# CHLRE_07g350950v5, Uncharacterized protein, Chlamydomonas reinhardtii

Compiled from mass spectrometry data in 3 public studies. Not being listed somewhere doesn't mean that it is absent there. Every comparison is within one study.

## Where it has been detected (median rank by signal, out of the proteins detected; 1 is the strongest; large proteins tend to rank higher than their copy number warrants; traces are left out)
- cultured cells: rank 4200 of 9200 (2 studies)

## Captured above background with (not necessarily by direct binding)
- HA-tagged uL5 pull-down (chloramphenicol) vs untagged control pull-down, in anti-HA pull-downs from Chlamydomonas reinhardtii cells: quantified only in uL5 chloramphenicol (n=3)
- HA-tagged uS3 pull-down (chloramphenicol) vs wild-type untagged control pull-down, in anti-HA pull-downs from Chlamydomonas reinhardtii cells: quantified only in uS3 chloramphenicol (n=3)